B4E074 (Notchless protein homolog 1) in Homo sapiens

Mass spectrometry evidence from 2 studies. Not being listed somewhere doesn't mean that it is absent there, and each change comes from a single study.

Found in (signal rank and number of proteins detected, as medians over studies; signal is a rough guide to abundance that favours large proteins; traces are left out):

* HMC3 cells — rank 2600 of 8200 (1 study)
* gingival fibroblasts (Homo sapiens with Human alphaherpesvirus 1) — rank 3100 of 5200 (1 study)

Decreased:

* HSV-1 infection 48 h vs 0 h [human gingival fibroblasts cultured in vitro]: 1.6-fold (n=3)
* HSV-1 infection 72 h vs 0 h [human gingival fibroblasts cultured in vitro]: 1.7-fold (n=3)